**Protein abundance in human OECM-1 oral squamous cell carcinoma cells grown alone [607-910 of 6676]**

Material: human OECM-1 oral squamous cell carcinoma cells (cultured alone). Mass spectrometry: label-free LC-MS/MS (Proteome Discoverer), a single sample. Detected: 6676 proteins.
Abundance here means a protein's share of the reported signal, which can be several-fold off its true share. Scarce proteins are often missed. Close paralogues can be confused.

Tight junction protein 1 (TJP1): 0.028%; Ribonucleoside-diphosphate reductase subunit M2 (RRM2): 0.028%; Actin-like protein 6A (ACTL6A): 0.028%; 1,4-alpha-glucan-branching enzyme (GBE1): 0.028%; Myosin light polypeptide 6 (MYL6): 0.028%; Glutaredoxin-3 (GLRX3): 0.028%; Adenylate kinase isoenzyme 1 (AK1): 0.028%; Ubiquitin carboxyl-terminal hydrolase 14 (USP14): 0.028%; Cytosol aminopeptidase (LAP3): 0.028%; Constitutive coactivator of PPAR-gamma-like protein 1 (FAM120A): 0.027%; Myosin regulatory light chain 12B (MYL12B): 0.027%; ADP-ribosylation factor 4 (ARF4): 0.027%; Nuclear autoantigenic sperm protein (NASP): 0.027%; Nuclear cap-binding protein subunit 1 (NCBP1): 0.027%; Protein DEK (DEK): 0.027%; Leucine-rich repeat-containing protein 47 (LRRC47): 0.027%.
DNA topoisomerase 1 (TOP1): 0.027%; Cytoplasmic aconitate hydratase (ACO1): 0.027%; Focal adhesion kinase 1 (PTK2): 0.027%; Condensin complex subunit 1 (NCAPD2): 0.027%; Coatomer subunit delta (ARCN1): 0.027%; Glutaminase kidney isoform, mitochondrial (GLS): 0.027%; Splicing factor 3A subunit 1 (SF3A1): 0.027%; Rho-associated protein kinase 2 (ROCK2): 0.027%; Spermidine synthase (SRM): 0.027%; Ribosomal protein S6 kinase alpha-3 (RPS6KA3): 0.027%; Vacuolar protein sorting-associated protein 26A (VPS26A): 0.027%; Small nuclear ribonucleoprotein Sm D2 (SNRPD2): 0.026%; Procollagen galactosyltransferase 1 (COLGALT1): 0.026%; Proteasome subunit alpha type-2 (PSMA2): 0.026%; Thimet oligopeptidase (THOP1): 0.026%; Structural maintenance of chromosomes protein 1A (SMC1A): 0.026%.
Tubulin--tyrosine ligase-like protein 12 (TTLL12): 0.026%; UV excision repair protein RAD23 homolog B (RAD23B): 0.026%; Nuclear pore complex protein Nup93 (NUP93): 0.026%; Eukaryotic translation initiation factor 5 (EIF5): 0.026%; Keratin, type I cytoskeletal 9 (KRT9): 0.026%; Ornithine aminotransferase, mitochondrial (OAT): 0.026%; ATPase family AAA domain-containing protein 3A (ATAD3A): 0.026%; Nuclear pore complex protein Nup155 (NUP155): 0.026%; Flavin reductase (NADPH) (BLVRB): 0.026%; Dihydrolipoyllysine-residue succinyltransferase component of 2-oxoglutarate dehydrogenase complex, mitochondrial (DLST): 0.026%; Delta-1-pyrroline-5-carboxylate synthase (ALDH18A1): 0.026%; General transcription factor II-I (GTF2I): 0.026%; Elongation factor 1-beta (EEF1B2): 0.026%; LIM domain and actin-binding protein 1 (LIMA1): 0.025%; FACT complex subunit SSRP1 (SSRP1): 0.025%; RNA-binding protein 14 (RBM14): 0.025%.
Tyrosine-protein phosphatase non-receptor type 11 (PTPN11): 0.025%; Structural maintenance of chromosomes protein 3 (SMC3): 0.025%; Far upstream element-binding protein 3 (FUBP3): 0.025%; Glycine--tRNA ligase (GARS1): 0.025%; Unconventional myosin-Ic (MYO1C): 0.025%; Long-chain-fatty-acid--CoA ligase 4 (ACSL4): 0.025%; Tripeptidyl-peptidase 2 (TPP2): 0.025%; Calpain-1 catalytic subunit (CAPN1): 0.025%; Nascent polypeptide-associated complex subunit alpha (NACA): 0.025%; AP-2 complex subunit alpha-1 (AP2A1): 0.025%; Stathmin (STMN1): 0.025%; Proteasome activator complex subunit 1 (PSME1): 0.025%; Splicing factor 3A subunit 3 (SF3A3): 0.025%; Signal peptidase complex subunit 3 (SPCS3): 0.025%; F-actin-capping protein subunit alpha-2 (CAPZA2): 0.025%; Chloride intracellular channel protein 3 (CLIC3): 0.025%.
Apoptosis-inducing factor 1, mitochondrial (AIFM1): 0.025%; Signal transducer and activator of transcription 1-alpha/beta (STAT1): 0.025%; Poly(U)-binding-splicing factor PUF60 (PUF60): 0.025%; Exportin-5 (XPO5): 0.024%; Gelsolin (GSN): 0.024%; Protein transport protein Sec24C (SEC24C): 0.024%; Small nuclear ribonucleoprotein Sm D3 (SNRPD3): 0.024%; Ribosome-binding protein 1 (RRBP1): 0.024%; Small ribosomal subunit protein eS27 (RPS27): 0.024%; Complement component 1 Q subcomponent-binding protein, mitochondrial (C1QBP): 0.024%; RNA-binding protein 25 (RBM25): 0.024%; Apoptosis inhibitor 5 (API5): 0.024%; Ubiquitin carboxyl-terminal hydrolase 7 (USP7): 0.024%; Inverted formin-2 (INF2): 0.024%; Host cell factor 1 (HCFC1): 0.024%; Casein kinase II subunit alpha (CSNK2A1): 0.024%.
Ras-related protein Rap-1b (RAP1B): 0.024%; Calpain small subunit 1 (CAPNS1): 0.024%; Pachytene checkpoint protein 2 homolog (TRIP13): 0.024%; Heterogeneous nuclear ribonucleoprotein A0 (HNRNPA0): 0.024%; N-acetylneuraminate-9-phosphate synthase (NANS): 0.024%; Proteasome subunit beta type-3 (PSMB3): 0.024%; Eukaryotic translation initiation factor 3 subunit H (EIF3H): 0.024%; Double-stranded RNA-binding protein Staufen homolog 1 (STAU1): 0.024%; Asparagine--tRNA ligase, cytoplasmic (NARS1): 0.024%; Band 4.1-like protein 2 (EPB41L2): 0.024%; Large ribosomal subunit protein eL36 (RPL36): 0.024%; Small ribosomal subunit protein uS19 (RPS15): 0.024%; DnaJ homolog subfamily A member 2 (DNAJA2): 0.023%; 4-trimethylaminobutyraldehyde dehydrogenase (ALDH9A1): 0.023%; Intercellular adhesion molecule 1 (ICAM1): 0.023%; Tumor-associated calcium signal transducer 2 (TACSTD2): 0.023%.
Eukaryotic translation initiation factor 5B (EIF5B): 0.023%; Proteasome subunit beta type-7 (PSMB7): 0.023%; ATP-binding cassette sub-family F member 1 (ABCF1): 0.023%; Histone-lysine N-methyltransferase SMYD3 (SMYD3): 0.023%; Cytoplasmic dynein 1 light intermediate chain 2 (DYNC1LI2): 0.023%; Leukotriene A-4 hydrolase (LTA4H): 0.023%; 26S proteasome non-ATPase regulatory subunit 8 (PSMD8): 0.023%; Ras-related protein Rab-2A (RAB2A): 0.023%; Glyoxalase domain-containing protein 4 (GLOD4): 0.023%; 2',3'-cyclic-nucleotide 3'-phosphodiesterase (CNP): 0.023%; Dynamin-2 (DNM2): 0.023%; Dual specificity mitogen-activated protein kinase kinase 1 (MAP2K1): 0.023%; E3 ubiquitin/ISG15 ligase TRIM25 (TRIM25): 0.023%; Solute carrier family 25 member 3 (SLC25A3): 0.023%; Actin-related protein 2/3 complex subunit 4 (ARPC4): 0.023%; Serrate RNA effector molecule homolog (SRRT): 0.022%.
Peptidyl-prolyl cis-trans isomerase FKBP3 (FKBP3): 0.022%; Reticulocalbin-1 (RCN1): 0.022%; Galectin-1 (LGALS1): 0.022%; Aldehyde dehydrogenase X, mitochondrial (ALDH1B1): 0.022%; Thioredoxin (TXN): 0.022%; ATPase GET3 (GET3): 0.022%; Mitogen-activated protein kinase 3 (MAPK3): 0.022%; Double-stranded RNA-specific adenosine deaminase (ADAR): 0.022%; Small ribosomal subunit protein uS12 (RPS23): 0.022%; AP-1 complex subunit gamma-1 (AP1G1): 0.022%; Phosphopentomutase (PGM2): 0.022%; Radixin (RDX): 0.022%; Ubiquitin-conjugating enzyme E2 N (UBE2N): 0.022%; Small ribosomal subunit protein mS22 (MRPS22): 0.022%; SWI/SNF-related matrix-associated actin-dependent regulator of chromatin subfamily A member 5 (SMARCA5): 0.022%; Adipocyte plasma membrane-associated protein (APMAP): 0.022%.
Protein FAM50A (FAM50A): 0.022%; SUMO-activating enzyme subunit 2 (UBA2): 0.022%; MICOS complex subunit MIC60 (IMMT): 0.022%; Ubiquitin-like modifier-activating enzyme 6 (UBA6): 0.022%; Importin subunit alpha-7 (KPNA6): 0.022%; Unconventional myosin-Ie (MYO1E): 0.022%; Histone-binding protein RBBP4 (RBBP4): 0.022%; Cell cycle and apoptosis regulator protein 2 (CCAR2): 0.022%; Enhancer of mRNA-decapping protein 4 (EDC4): 0.021%; Trifunctional enzyme subunit beta, mitochondrial (HADHB): 0.021%; Aspartate aminotransferase, cytoplasmic (GOT1): 0.021%; Casein kinase II subunit alpha' (CSNK2A2): 0.021%; Calcium-binding protein 39 (CAB39): 0.021%; eIF5-mimic protein 1 (BZW2): 0.021%; Ran-specific GTPase-activating protein (RANBP1): 0.021%; S-methyl-5'-thioadenosine phosphorylase (MTAP): 0.021%.
TAR DNA-binding protein 43 (TARDBP): 0.021%; Anillin (ANLN): 0.021%; Transmembrane emp24 domain-containing protein 9 (TMED9): 0.021%; RNA-binding protein 4 (RBM4): 0.021%; KH domain-containing, RNA-binding, signal transduction-associated protein 1 (KHDRBS1): 0.021%; WD repeat-containing protein 5 (WDR5): 0.021%; Junctional adhesion molecule A (F11R): 0.021%; Vesicle-associated membrane protein-associated protein B/C (VAPB): 0.021%; Bifunctional coenzyme A synthase (COASY): 0.021%; Heterogeneous nuclear ribonucleoprotein U-like protein 1 (HNRNPUL1): 0.021%; Dipeptidyl peptidase 3 (DPP3): 0.021%; Mitochondrial import inner membrane translocase subunit TIM44 (TIMM44): 0.021%; Coatomer subunit beta' (COPB2): 0.021%; Endophilin-A2 (SH3GL1): 0.021%; Hsc70-interacting protein (ST13): 0.02%; Protein kinase C and casein kinase substrate in neurons protein 2 (PACSIN2): 0.02%.
Cell division control protein 42 homolog (CDC42): 0.02%; Large ribosomal subunit protein eL38 (RPL38): 0.02%; Probable ATP-dependent RNA helicase DDX46 (DDX46): 0.02%; Alpha-centractin (ACTR1A): 0.02%; Cleavage and polyadenylation specificity factor subunit 5 (NUDT21): 0.02%; Stomatin-like protein 2, mitochondrial (STOML2): 0.02%; V-type proton ATPase catalytic subunit A (ATP6V1A): 0.02%; Protein NDRG1 (NDRG1): 0.02%; NEDD8-conjugating enzyme Ubc12 (UBE2M): 0.02%; Serine/arginine-rich splicing factor 3 (SRSF3): 0.02%; Protein flightless-1 homolog (FLII): 0.02%; Macrophage migration inhibitory factor (MIF): 0.02%; 26S proteasome non-ATPase regulatory subunit 14 (PSMD14): 0.02%; Tripartite motif-containing protein 16 (TRIM16): 0.02%; Histidine--tRNA ligase, cytoplasmic (HARS1): 0.02%; Patatin-like phospholipase domain-containing protein 6 (PNPLA6): 0.02%.
Heterogeneous nuclear ribonucleoprotein U-like protein 2 (HNRNPUL2): 0.02%; Vacuolar protein sorting-associated protein 4A (VPS4A): 0.02%; Serine/arginine-rich splicing factor 4 (SRSF4): 0.02%; Signal recognition particle subunit SRP68 (SRP68): 0.02%; Sodium/potassium-transporting ATPase subunit beta-3 (ATP1B3): 0.02%; COP9 signalosome complex subunit 6 (COPS6): 0.02%; A-kinase anchor protein 17A (AKAP17A): 0.02%; Spliceosome associated factor 3, U4/U6 recycling protein (SART3): 0.02%; Annexin A4 (ANXA4): 0.02%; Golgi apparatus protein 1 (GLG1): 0.02%; Cyclin-dependent kinase 12 (CDK12): 0.019%; Squalene synthase (FDFT1): 0.019%; NADH-cytochrome b5 reductase 3 (CYB5R3): 0.019%; Hydroxysteroid dehydrogenase-like protein 2 (HSDL2): 0.019%; Mitogen-activated protein kinase 1 (MAPK1): 0.019%; Hydroxyacyl-coenzyme A dehydrogenase, mitochondrial (HADH): 0.019%.
Dihydrolipoyl dehydrogenase, mitochondrial (DLD): 0.019%; Serine/arginine repetitive matrix protein 2 (SRRM2): 0.019%; La-related protein 1 (LARP1): 0.019%; ATP synthase peripheral stalk subunit OSCP, mitochondrial (ATP5PO): 0.019%; FACT complex subunit SPT16 (SUPT16H): 0.019%; DnaJ homolog subfamily B member 1 (DNAJB1): 0.019%; Protein SGT1 homolog (SUGT1): 0.019%; Ribosome biogenesis protein BRX1 homolog (BRIX1): 0.019%; Serine/arginine-rich splicing factor 2 (SRSF2): 0.019%; GTPase-activating protein and VPS9 domain-containing protein 1 (GAPVD1): 0.019%; Sterile alpha motif domain-containing protein 9 (SAMD9): 0.019%; Cytoplasmic FMR1-interacting protein 1 (CYFIP1): 0.019%; Deoxyuridine 5'-triphosphate nucleotidohydrolase, mitochondrial (DUT): 0.019%; Tubulin beta-6 chain (TUBB6): 0.019%; Serine/arginine-rich splicing factor 7 (SRSF7): 0.019%; Serine/threonine-protein kinase Nek7 (NEK7): 0.019%.
PDZ and LIM domain protein 2 (PDLIM2): 0.018%; Ubiquitin carboxyl-terminal hydrolase 5 (USP5): 0.018%; Nardilysin (NRDC): 0.018%; mRNA turnover protein 4 homolog (MRTO4): 0.018%; Liprin-alpha-1 (PPFIA1): 0.018%; Receptor-type tyrosine-protein phosphatase F (PTPRF): 0.018%; Cytochrome c oxidase subunit 4 isoform 1, mitochondrial (COX4I1): 0.018%; Peptidyl-prolyl cis-trans isomerase D (PPID): 0.018%; Regulator of chromosome condensation (RCC1): 0.018%; Developmentally-regulated GTP-binding protein 1 (DRG1): 0.018%; Eukaryotic translation initiation factor 4E (EIF4E): 0.018%; Signal recognition particle subunit SRP72 (SRP72): 0.018%; Sorting nexin-6 (SNX6): 0.018%; Melanoma-associated antigen B1 (MAGEB1): 0.018%; Arginine and glutamate-rich protein 1 (ARGLU1): 0.018%; RNA-binding protein 39 (RBM39): 0.018%.
Acetyl-CoA acetyltransferase, mitochondrial (ACAT1): 0.018%; Aminoacyl tRNA synthase complex-interacting multifunctional protein 2 (AIMP2): 0.018%; COP9 signalosome complex subunit 4 (COPS4): 0.018%; Creatine kinase B-type (CKB): 0.018%; Farnesyl pyrophosphate synthase (FDPS): 0.018%; HLA class I histocompatibility antigen, C alpha chain (HLA-C): 0.018%; Vacuolar protein sorting-associated protein 29 (VPS29): 0.018%; ATP-dependent Clp protease proteolytic subunit, mitochondrial (CLPP): 0.018%; AH receptor-interacting protein (AIP): 0.018%; Rab GDP dissociation inhibitor alpha (GDI1): 0.018%; Mitochondrial import receptor subunit TOM70 (TOMM70): 0.018%; NEDD8-activating enzyme E1 catalytic subunit (UBA3): 0.018%; Proteasome subunit beta type-4 (PSMB4): 0.018%; DnaJ homolog subfamily C member 8 (DNAJC8): 0.018%; Laminin subunit beta-3 (LAMB3): 0.018%; Four and a half LIM domains protein 2 (FHL2): 0.018%.
CCN family member 1 (CCN1): 0.018%; Importin-9 (IPO9): 0.018%; Zinc finger CCCH domain-containing protein 11A (ZC3H11A): 0.018%; Syntaxin-8 (STX8): 0.018%; Aconitate hydratase, mitochondrial (ACO2): 0.018%; Scavenger receptor class B member 1 (SCARB1): 0.018%; cAMP-dependent protein kinase type II-alpha regulatory subunit (PRKAR2A): 0.018%; Membrane-associated progesterone receptor component 2 (PGRMC2): 0.018%; Atlastin-3 (ATL3): 0.018%; GrpE protein homolog 1, mitochondrial (GRPEL1): 0.017%; Glutathione reductase, mitochondrial (GSR): 0.017%; U4/U6 small nuclear ribonucleoprotein Prp4 (PRPF4): 0.017%; Chromobox protein homolog 3 (CBX3): 0.017%; Transmembrane protein 43 (TMEM43): 0.017%; Thymidine kinase, cytosolic (TK1): 0.017%; Ubiquitin-like protein ISG15 (ISG15): 0.017%.
Proteasome activator complex subunit 2 (PSME2): 0.017%; Programmed cell death protein 6 (PDCD6): 0.017%; F-box-like/WD repeat-containing protein TBL1XR1 (TBL1XR1): 0.017%; Dihydropyrimidinase-related protein 2 (DPYSL2): 0.017%; Insulin-like growth factor 2 mRNA-binding protein 2 (IGF2BP2): 0.017%; Vacuolar protein sorting-associated protein VTA1 homolog (VTA1): 0.017%; Ataxin-10 (ATXN10): 0.017%; Pre-mRNA-processing factor 6 (PRPF6): 0.017%; Isocitrate dehydrogenase [NAD] subunit alpha, mitochondrial (IDH3A): 0.017%; Aspartyl/asparaginyl beta-hydroxylase (ASPH): 0.017%; Mitochondrial 2-oxoglutarate/malate carrier protein (SLC25A11): 0.017%; Cysteine and glycine-rich protein 1 (CSRP1): 0.017%; High mobility group protein B2 (HMGB2): 0.017%; Tubulin beta-3 chain (TUBB3): 0.017%; Sorbitol dehydrogenase (SORD): 0.017%; Malignant T-cell-amplified sequence 1 (MCTS1): 0.017%.
Xaa-Pro dipeptidase (PEPD): 0.017%; ATP-dependent 6-phosphofructokinase, liver type (PFKL): 0.017%; Transmembrane emp24 domain-containing protein 2 (TMED2): 0.017%; Unconventional myosin-VI (MYO6): 0.017%; Bcl-2-associated transcription factor 1 (BCLAF1): 0.017%; Ubiquitin carboxyl-terminal hydrolase 10 (USP10): 0.017%; Serine/threonine-protein phosphatase 2A 55 kDa regulatory subunit B alpha isoform (PPP2R2A): 0.017%; 3-hydroxyacyl-CoA dehydrogenase type-2 (HSD17B10): 0.017%; Peptidyl-prolyl cis-trans isomerase F, mitochondrial (PPIF): 0.017%; COP9 signalosome complex subunit 2 (COPS2): 0.017%; General vesicular transport factor p115 (USO1): 0.017%; SUMO-activating enzyme subunit 1 (SAE1): 0.017%; Nuclear transport factor 2 (NUTF2): 0.017%; Cell division cycle 5-like protein (CDC5L): 0.017%; Superoxide dismutase [Cu-Zn] (SOD1): 0.017%; Alpha-aminoadipic semialdehyde dehydrogenase (ALDH7A1): 0.017%.
Activated RNA polymerase II transcriptional coactivator p15 (SUB1): 0.017%; Pyruvate carboxylase, mitochondrial (PC): 0.017%; Copine-3 (CPNE3): 0.017%; Guanylate-binding protein 1 (GBP1): 0.017%; Succinate dehydrogenase [ubiquinone] iron-sulfur subunit, mitochondrial (SDHB): 0.017%; Thioredoxin-related transmembrane protein 1 (TMX1): 0.017%; Torsin-1A-interacting protein 1 (TOR1AIP1): 0.016%; Plexin-B2 (PLXNB2): 0.016%; Caspase-14 (CASP14): 0.016%; Cullin-5 (CUL5): 0.016%; Erlin-2 (ERLIN2): 0.016%; Myeloid-derived growth factor (MYDGF): 0.016%; Ribosomal L1 domain-containing protein 1 (RSL1D1): 0.016%; Histone acetyltransferase type B catalytic subunit (HAT1): 0.016%; General transcription factor 3C polypeptide 4 (GTF3C4): 0.016%; S-phase kinase-associated protein 1 (SKP1): 0.016%.